Il4r Interleukin-4 receptor subunit alpha in Mus musculus

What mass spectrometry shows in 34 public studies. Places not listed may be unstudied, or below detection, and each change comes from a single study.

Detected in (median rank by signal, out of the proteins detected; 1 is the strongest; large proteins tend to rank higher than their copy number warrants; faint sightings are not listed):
urine: no. 300 of 640 (3 studies, 200 to 1400)
mast cells: no. 1100 of 6600 (1 study)
pulmonary artery smooth muscle cells: no. 1100 of 2200 (1 study)
naive CD4+ T cells: no. 2200 of 4500 (1 study)
CD8 T cells: no. 3400 of 6700 (3 studies, 3200 to 5300)
cytotoxic T cells: no. 4300 of 6800 (3 studies, 1100 to 4600)
Th2 cells: no. 4600 of 7200 (2 studies, 4400 to 4700)
kidney glomerulus: no. 5100 of 8800 (1 study)
liver sinusoidal endothelial cells: no. 4400 of 6500 (1 study)
colon epithelial cells: no. 5200 of 7700 (1 study)
spleen: no. 5800 of 8300 (1 study)
colon: no. 6100 of 8800 (1 study)

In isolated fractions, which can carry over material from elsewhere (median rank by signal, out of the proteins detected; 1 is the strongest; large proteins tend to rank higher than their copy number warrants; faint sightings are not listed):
gonadal white adipocytes, culture medium: no. 1100 of 6900 (1 study)

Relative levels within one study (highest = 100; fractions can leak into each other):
fractions of 4T1 cells: motile vesicles 100, small extracellular vesicles 41, blebbisomes 18, large extracellular vesicles 9, down to 2800 g pellet 9

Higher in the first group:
LPS + IL-4 stimulation vs naive, in primary B cells from mouse lymph nodes, activated in culture: 4.3x (n=3)
LPS and IL-4 (24 h) vs naive, in CD19+ B cells sorted from lymph nodes of adult C57BL/6 mice: 1.9x (n=3)
anti-CD40 + IL-4 (40 h) vs naive, in B cells purified from lymph nodes of adult C57BL/6 mice: 1.6x (n=3)
LPS (6 h) vs untreated, wild type, in bone marrow-derived macrophages from mice: quantified only in WT LPS 6h (n=3)
LPS (10 ng/ml, 24 h) vs untreated, in bone marrow-derived macrophages differentiated in vitro with M-CSF from C57BL/6J mice: 14x (n=4)
LPS plus dexamethasone vs LPS alone (24 h), in bone marrow-derived macrophages differentiated in vitro with M-CSF from C57BL/6J mice: 1.5x (n=4)
CD3/CD28 activation for 48 h vs non-stimulated, empty vector, in primary CD4+ T cells from mice transduced with an empty vector: 1.7x (n=4)
CD3/CD28 stimulation for 48 h vs not stimulated, Foxk1 knockout, in CD8+ T cells from wild-type mice: 1.8x (n=4)
DSS colitis day 10 vs healthy, in decellularized extracellular matrix of colon from mice: 2.4x (n=5)
wild-type C. rodentium-attached cells (6 dpi) vs uninfected, in EpCAM+ colonic epithelial cells sorted from distal colon of C57BL/6 mice: 3.3x (n=3)
CRM12 C. rodentium-attached cells (6 dpi) vs uninfected, in EpCAM+ colonic epithelial cells sorted from distal colon of C57BL/6 mice: 2.4x (n=3)
wild-type Citrobacter rodentium infection vs uninfected, in intestinal epithelial cells isolated from the colon of mice: 2.8x (n=2)
IL-4 vs untreated, in cultured primary mouse mast cells: 2.2x (n=4)
IgE and IL-4 vs untreated, in cultured primary mouse mast cells: 2x (n=4)
IL-4 and IL-33 vs untreated, in cultured primary mouse mast cells: 1.6x (n=4)
IgE, IL-4 and IL-33 vs untreated, in cultured primary mouse mast cells: 1.5x (n=4)
IL-1β and IL-23 (psoriatic) vs IL-7 alone (homeostatic), in in vitro-expanded IL-17-producing γδ T cells from mouse lymph nodes: 1.9x (n=12)

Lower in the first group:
trametinib plus nintedanib (3 days) vs untreated, in secreted proteins in concentrated culture supernatant of mouse 9091 pancreatic cancer cells: 3.2x (n=3)
trametinib plus nintedanib (7 days) vs untreated, in secreted proteins in concentrated culture supernatant of mouse 9091 pancreatic cancer cells: 2x (n=3)
Eif4a1 knockout vs wild type, in splenic B cells from Cd23-cre mice activated for 24 h on CD40L-expressing feeder cells with IL-4: 4x (n=3)
anti-IgM (40 h) vs naive, in B cells purified from lymph nodes of adult C57BL/6 mice: 4.1x (n=3)
PD184352 (2 uM) vs no inhibitor, both GP33-stimulated for 24 h, in CD8 T cells sorted from lymph nodes of P14 TCR-transgenic mice after in vitro peptide stimulation: 2.5x (n=3)
Usp30 knockout vs wild type, both restimulated with anti-CD3 for 4.5 h, in in vitro activated cytotoxic T lymphocytes from mouse, maintained in IL-2: 1.5x (n=4)
cycloheximide vs none, during 4.5 h anti-CD3 restimulation, wild type, in in vitro activated cytotoxic T lymphocytes from mouse, maintained in IL-2: 6.4x (n=4)
TCR restimulation (4 h) vs unstimulated, in cytotoxic CD8+ T cells (CTL) generated in culture from P14 TCR-transgenic mouse lymphocytes: 12x (n=3)
IgE and IL-33 vs untreated, in cultured primary mouse mast cells: 1.5x (n=4)

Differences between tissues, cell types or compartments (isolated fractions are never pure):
MoVes vs small EVs, in extracellular vesicles from mouse 4T1 breast cancer cells: 2.7x higher (n=3)
MoVes vs large EVs, in extracellular vesicles from mouse 4T1 breast cancer cells: 8.8x higher (n=3)

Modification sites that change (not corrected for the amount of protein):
Y300 phosphotyrosine (P16382): Fgfr2 lacking exon 18 vs full-length Fgfr2, in mouse NMuMG mammary epithelial cells stably expressing the indicated construct: 1.8x lower (n=3)